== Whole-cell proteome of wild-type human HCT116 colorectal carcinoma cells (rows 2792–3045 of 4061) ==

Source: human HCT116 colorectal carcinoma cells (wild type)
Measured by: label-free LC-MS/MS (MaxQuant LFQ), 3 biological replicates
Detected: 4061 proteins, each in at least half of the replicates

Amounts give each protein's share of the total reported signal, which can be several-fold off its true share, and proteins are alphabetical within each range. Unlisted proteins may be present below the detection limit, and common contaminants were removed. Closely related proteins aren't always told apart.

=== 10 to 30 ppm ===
AAR2 – Protein AAR2 homolog
AASDHPPT – L-aminoadipate-semialdehyde dehydrogenase-phosphopantetheinyl transferase
ABCF2 – ATP-binding cassette sub-family F member 2
ABLIM1 – Actin-binding LIM protein 1
ADD3 – Gamma-adducin
ADRM1 – Proteasomal ubiquitin receptor ADRM1
AGFG1 – Arf-GAP domain and FG repeat-containing protein 1
AKAP17A – A-kinase anchor protein 17A
AKT1S1 – Proline-rich AKT1 substrate 1
ALG2 – Alpha-1,3/1,6-mannosyltransferase ALG2
AMFR – E3 ubiquitin-protein ligase AMFR
ANAPC2 – Anaphase-promoting complex subunit 2
ANAPC7 – Anaphase-promoting complex subunit 7
AP1M1 – AP-1 complex subunit mu-1
ARFGAP1 – ADP-ribosylation factor GTPase-activating protein 1
ARHGEF1 – Rho guanine nucleotide exchange factor 1
ARHGEF10 – Rho guanine nucleotide exchange factor 10
ARHGEF7 – Rho guanine nucleotide exchange factor 7
ARMC10 – Armadillo repeat-containing protein 10
ASCC2 – Activating signal cointegrator 1 complex subunit 2
ASF1A – Histone chaperone ASF1A
ATAD2 – ATPase family AAA domain-containing protein 2
ATRX – Transcriptional regulator ATRX
B2M – Beta-2-microglobulin
BARGIN – Bargin
BCL9L – B-cell CLL/lymphoma 9-like protein
BPHL – Serine hydrolase BPHL
C11orf98 – Uncharacterized protein C11orf98
CAB39 – Calcium-binding protein 39
CAMK2G – Calcium/calmodulin-dependent protein kinase type II subunit gamma
CASP3 – Caspase-3
CAV2 – Caveolin-2
CDK2AP1 – Cyclin-dependent kinase 2-associated protein 1
CHD1 – Chromodomain-helicase-DNA-binding protein 1
CLASP1 – CLIP-associating protein 1
CNOT3 – CCR4-NOT transcription complex subunit 3
COMMD8 – COMM domain-containing protein 8
COQ8A – Atypical kinase COQ8A, mitochondrial
COX11 – Cytochrome c oxidase assembly protein COX11, mitochondrial
CSDE1 – Cold shock domain-containing protein E1
CUX1 – Protein CASP
CYB5R1 – NADH-cytochrome b5 reductase 1
DBNL – Drebrin-like protein
DCAF7 – DDB1- and CUL4-associated factor 7
DCTN4 – Dynactin subunit 4
DDAH1 – N(G),N(G)-dimethylarginine dimethylaminohydrolase 1
DDAH2 – Putative hydrolase DDAH2
DDI2 – Protein DDI1 homolog 2
DDX31 – ATP-dependent DNA helicase DDX31
DHFR – Dihydrofolate reductase
DHODH – Dihydroorotate dehydrogenase (quinone), mitochondrial
DHX33 – ATP-dependent RNA helicase DHX33
DLG3 – Disks large homolog 3
DPH5 – Diphthine methyl ester synthase
DSCC1 – Sister chromatid cohesion protein DCC1
ECE1 – Endothelin-converting enzyme 1
ECSIT – Evolutionarily conserved signaling intermediate in Toll pathway, mitochondrial
EFHD2 – EF-hand domain-containing protein D2
EHBP1L1 – EH domain-binding protein 1-like protein 1
ELP1 – Elongator complex protein 1
EMC8 – ER membrane protein complex subunit 8
ENAH – Protein enabled homolog
ENPP4 – Bis(5'-adenosyl)-triphosphatase ENPP4
EPB41 – Protein 4.1
EPHX2 – Bifunctional epoxide hydrolase 2
ERAL1 – GTPase Era, mitochondrial
FAF1 – FAS-associated factor 1
FAM114A1 – Protein NOXP20
FMR1 – Fragile X messenger ribonucleoprotein 1
FOXC1 – Forkhead box protein C1
GATAD2A – Transcriptional repressor p66-alpha
GCLM – Glutamate--cysteine ligase regulatory subunit
GGCT – Gamma-glutamylcyclotransferase
GLA – Alpha-galactosidase A
GLYR1 – Cytokine-like nuclear factor N-PAC
GMEB2 – Glucocorticoid modulatory element-binding protein 2
GNG10 – Guanine nucleotide-binding protein G(I)/G(S)/G(O) subunit gamma-10
GOLGA2 – Golgin subfamily A member 2
GOLGA3 – Golgin subfamily A member 3
GPAT3 – Glycerol-3-phosphate acyltransferase 3
GPN3 – GPN-loop GTPase 3
GPX8 – Probable glutathione peroxidase 8
GRHL2 – Grainyhead-like protein 2 homolog
GSDMD – Gasdermin-D
GTF2H1 – General transcription factor IIH subunit 1
GTPBP1 – GTP-binding protein 1
H6PD – GDH/6PGL endoplasmic bifunctional protein
HAX1 – HCLS1-associated protein X-1
HDDC2 – 5'-deoxynucleotidase HDDC2
HGS – Hepatocyte growth factor-regulated tyrosine kinase substrate
HIKESHI – Protein Hikeshi
HOOK2 – Protein Hook homolog 2
IPO8 – Importin-8
ISY1 – Pre-mRNA-splicing factor ISY1 homolog
JUND – Transcription factor JunD
KTI12 – Protein KTI12 homolog
LAMTOR2 – Ragulator complex protein LAMTOR2
LIMD1 – LIM domain-containing protein 1
LPCAT2 – Lysophosphatidylcholine acyltransferase 2
LPCAT4 – Lysophospholipid acyltransferase LPCAT4
LRPAP1 – Alpha-2-macroglobulin receptor-associated protein
LRRC41 – Leucine-rich repeat-containing protein 41
LRRFIP1 – Leucine-rich repeat flightless-interacting protein 1
LSM14B – Protein LSM14 homolog B
LSR – Lipolysis-stimulated lipoprotein receptor
LZIC – Protein LZIC
LZTFL1 – Leucine zipper transcription factor-like protein 1
MAGED2 – Melanoma-associated antigen D2
MCM3AP – Germinal-center associated nuclear protein
MED13 – Mediator of RNA polymerase II transcription subunit 13
MED23 – Mediator of RNA polymerase II transcription subunit 23
MED24 – Mediator of RNA polymerase II transcription subunit 24
MED4 – Mediator of RNA polymerase II transcription subunit 4
METTL15 – 12S rRNA N(4)-cytidine methyltransferase METTL15
MGME1 – Mitochondrial genome maintenance exonuclease 1
MMGT1 – ER membrane protein complex subunit 5
MORC2 – ATPase MORC2
MPI – Mannose-6-phosphate isomerase
MPRIP – Myosin phosphatase Rho-interacting protein
MRGBP – MRG/MORF4L-binding protein
MRPL24 – Large ribosomal subunit protein uL24m
MRPL34 – Large ribosomal subunit protein bL34m
MRPS11 – Small ribosomal subunit protein uS11m
MRPS21 – Small ribosomal subunit protein bS21m
MRPS26 – Small ribosomal subunit protein mS26
MRS2 – Magnesium transporter MRS2 homolog, mitochondrial
MVB12A – Multivesicular body subunit 12A
MYDGF – Myeloid-derived growth factor
NCAPG – Condensin complex subunit 3
NCAPG2 – Condensin-2 complex subunit G2
NCS1 – Neuronal calcium sensor 1
NELFE – Negative elongation factor E
NOP10 – H/ACA ribonucleoprotein complex subunit 3
NOTCH2 – Neurogenic locus notch homolog protein 2
NRBP1 – Nuclear receptor-binding protein
NSFL1C – NSFL1 cofactor p47
NSMCE1 – Non-structural maintenance of chromosomes element 1 homolog
P3H1 – Prolyl 3-hydroxylase 1
PACSIN3 – Protein kinase C and casein kinase substrate in neurons protein 3
PAK1IP1 – p21-activated protein kinase-interacting protein 1
PAM – Peptidyl-glycine alpha-amidating monooxygenase
PANX1 – Pannexin-1
PAPSS2 – Bifunctional 3'-phosphoadenosine 5'-phosphosulfate synthase 2
PCCB – Propionyl-CoA carboxylase beta chain, mitochondrial
PCYOX1L – Prenylcysteine oxidase 1-like
PCYT1A – Choline-phosphate cytidylyltransferase A
PDF – Peptide deformylase, mitochondrial
PFDN1 – Prefoldin subunit 1
PI4K2A – Phosphatidylinositol 4-kinase type 2-alpha
PIGT – GPI-anchor transamidase component PIGT
PIGU – GPI-anchor transamidase component PIGU
PIK3R2 – Phosphatidylinositol 3-kinase regulatory subunit beta
PITHD1 – PITH domain-containing protein 1
PLD3 – 5'-3' exonuclease PLD3
PML – Protein PML
POLE – DNA polymerase epsilon catalytic subunit A
POLR2D – DNA-directed RNA polymerase II subunit RPB4
POU2F1 – POU domain, class 2, transcription factor 1
PPIL3 – Peptidyl-prolyl cis-trans isomerase-like 3
PPP1R13L – RelA-associated inhibitor
PPP6R3 – Serine/threonine-protein phosphatase 6 regulatory subunit 3
PRAF2 – PRA1 family protein 2
PRIM1 – DNA primase small subunit
PRMT3 – Protein arginine N-methyltransferase 3
PSMD10 – 26S proteasome non-ATPase regulatory subunit 10
PSPH – Phosphoserine phosphatase
PTDSS1 – Phosphatidylserine synthase 1
PTGFRN – Prostaglandin F2 receptor negative regulator
PTGR2 – Prostaglandin reductase 2
PTK2 – Focal adhesion kinase 1
PTPRF – Receptor-type tyrosine-protein phosphatase F
PUM1 – Pumilio homolog 1
PWP1 – Periodic tryptophan protein 1 homolog
RAC2 – Ras-related C3 botulinum toxin substrate 2
RAP1A – Ras-related protein Rap-1A
RBFOX2/RBFOX1 – RNA binding protein fox-1 homolog 2
RBM26 – RNA-binding protein 26
RBM7 – RNA-binding protein 7
RBMS2 – RNA-binding motif, single-stranded-interacting protein 2
RCOR1 – REST corepressor 1
RDH14 – Retinol dehydrogenase 14
RETREG3 – Reticulophagy regulator 3
RINT1 – RAD50-interacting protein 1
RIPK1 – Receptor-interacting serine/threonine-protein kinase 1
RMDN3 – Regulator of microtubule dynamics protein 3
RNGTT – mRNA-capping enzyme
RPP40 – Ribonuclease P protein subunit p40
RPS6KA3 – Ribosomal protein S6 kinase alpha-3
RTN4IP1 – NAD(P)H oxidoreductase RTN4IP1, mitochondrial
SACS – Sacsin
SARNP – SAP domain-containing ribonucleoprotein
SCAF1 – Splicing factor, arginine/serine-rich 19
SCAMP2 – Secretory carrier-associated membrane protein 2
SENP3 – Sentrin-specific protease 3
SEPTIN8 – Septin-8
SERPINB5 – Serpin B5
SETD7 – Histone-lysine N-methyltransferase SETD7
SHPK – Sedoheptulokinase
SIRT3 – NAD-dependent protein deacetylase sirtuin-3, mitochondrial
SLC12A2 – Solute carrier family 12 member 2
SLU7 – Pre-mRNA-splicing factor SLU7
SNX12 – Sorting nexin-12
SPOUT1 – 28S rRNA (uridine-N(3))-methyltransferase
SQOR – Sulfide:quinone oxidoreductase, mitochondrial
SRC – Proto-oncogene tyrosine-protein kinase Src
SRPK1 – SRSF protein kinase 1
SRSF4 – Serine/arginine-rich splicing factor 4
STAMBP – STAM-binding protein
STAT6 – Signal transducer and activator of transcription 6
STK3 – Serine/threonine-protein kinase 3
STRN – Striatin
SUPV3L1 – ATP-dependent RNA helicase SUPV3L1, mitochondrial
SYNE1 – Nesprin-1
TBC1D9B – TBC1 domain family member 9B
TBP/TBPL2 – TATA-box-binding protein
TCF7L2 – Transcription factor 7-like 2
THUMPD1 – THUMP domain-containing protein 1
TIMMDC1 – Complex I assembly factor TIMMDC1, mitochondrial
TJP3 – Tight junction protein ZO-3
TMEM165 – Putative divalent cation/proton antiporter TMEM165
TMEM205 – Transmembrane protein 205
TMEM209 – Transmembrane protein 209
TOLLIP – Toll-interacting protein
TOX4 – TOX high mobility group box family member 4
TRIP11 – Thyroid receptor-interacting protein 11
TRMT1 – tRNA (guanine(26)-N(2))-dimethyltransferase
TRMT6 – tRNA (adenine(58)-N(1))-methyltransferase non-catalytic subunit TRM6
TSC2 – Tuberin
TSC22D1 – TSC22 domain family protein 1
TTC4 – Tetratricopeptide repeat protein 4
TUBGCP3 – Gamma-tubulin complex component 3
UAP1 – UDP-N-acetylhexosamine pyrophosphorylase
UBE2B – Ubiquitin-conjugating enzyme E2 B
UBE2G1 – Ubiquitin-conjugating enzyme E2 G1
UBE3C – Ubiquitin-protein ligase E3C
UBR5 – E3 ubiquitin-protein ligase UBR5
UBXN7 – UBX domain-containing protein 7
UFC1 – Ubiquitin-fold modifier-conjugating enzyme 1
USP24 – Ubiquitin carboxyl-terminal hydrolase 24
VAMP7 – Vesicle-associated membrane protein 7
VASP – Vasodilator-stimulated phosphoprotein
VKORC1L1 – Vitamin K epoxide reductase complex subunit 1-like protein 1
VPS25 – Vacuolar protein-sorting-associated protein 25
VPS33A – Vacuolar protein sorting-associated protein 33A
VPS33B – Vacuolar protein sorting-associated protein 33B
VPS53 – Vacuolar protein sorting-associated protein 53 homolog
VSNL1 – Visinin-like protein 1
WASF2 – Actin-binding protein WASF2
WASHC4 – WASH complex subunit 4
WDR5 – WD repeat-containing protein 5
YTHDF2 – YTH domain-containing family protein 2
YY1 – Transcriptional repressor protein YY1
ZC3H18 – Zinc finger CCCH domain-containing protein 18
ZNF512 – Zinc finger protein 512